**Zea mays ZEAMMB73_Zm00001d021784 (Chlorophyll a-b binding protein_ chloroplastic) [A0A096QRW1]**

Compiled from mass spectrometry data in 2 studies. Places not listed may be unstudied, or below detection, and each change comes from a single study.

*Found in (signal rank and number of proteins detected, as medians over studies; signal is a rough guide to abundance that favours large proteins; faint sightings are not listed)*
- leaf  #540 of 1500 (1 study)

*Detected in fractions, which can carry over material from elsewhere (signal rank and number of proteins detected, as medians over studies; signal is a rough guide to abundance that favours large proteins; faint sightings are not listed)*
- leaf, depleted of abundant proteins  #140 of 2100 (1 study)

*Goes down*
- leaves of popcorn maize seedlings of the osmotic-tolerant inbred line 1824-2; PEG osmotic stress vs control in tolerant line: 11x (n=3)
- leaves of popcorn maize seedlings of the osmotic-sensitive inbred line 1877-3; PEG osmotic stress vs control in sensitive line: 14x (n=3)